# Arabidopsis thaliana SBTI1.1, Subtilisin-like protease SBT1.1 [Q84WS0]

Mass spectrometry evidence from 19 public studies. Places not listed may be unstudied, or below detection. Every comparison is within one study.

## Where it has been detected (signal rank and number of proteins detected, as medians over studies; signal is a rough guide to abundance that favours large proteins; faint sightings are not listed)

• seed — #100 of 1400 (3 studies, 80 to 660)
• dry seed — #350 of 2800 (1 study)
• seedling — #1000 of 4900 (7 studies, 590 to 3400)
• shoot — #2200 of 6000 (3 studies, 810 to 4000)
• whole plant — #5300 of 10000 (1 study)

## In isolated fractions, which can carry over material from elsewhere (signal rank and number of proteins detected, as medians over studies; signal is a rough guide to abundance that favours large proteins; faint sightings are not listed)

• seed, polysomes — #100 of 5300 (1 study)
• seed, monosomes — #280 of 6300 (1 study)
• rosette, apoplast — #170 of 820 (1 study)
• leaf, cell wall — #460 of 2300 (1 study)

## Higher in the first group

• lon1-1 mutant vs wild type Col-0 — 8-day-old dark-grown seedlings of Arabidopsis thaliana — 1.7× (n=3)

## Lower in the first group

• 48 h vs 26 h after imbibition — seeds of Arabidopsis thaliana Col-0 — 2.4× (n=3)
• imbibed (48 h) vs after-ripened seeds, monosomal fraction — seeds of Arabidopsis thaliana accession Col-0 — 3.5× (n=3)
• 72 h white light vs 0 h (etiolated) — whole seedlings of Arabidopsis thaliana Col-0 grown 3 days in the dark — 2.4× (n=3)
• 96 h white light vs 0 h (etiolated) — whole seedlings of Arabidopsis thaliana Col-0 grown 3 days in the dark — 2.8× (n=3)
• nitrogen starvation vs control with nitrogen — Arabidopsis thaliana Col-0 plants — 1.7× (n=4)
• nitrogen starvation vs control with nitrogen, in atg7 knockout — Arabidopsis thaliana plants — 1.7× (n=4)
• nitrogen starvation vs control with nitrogen, in atg8 nine-gene mutant — Arabidopsis thaliana plants — 2.1× (n=4)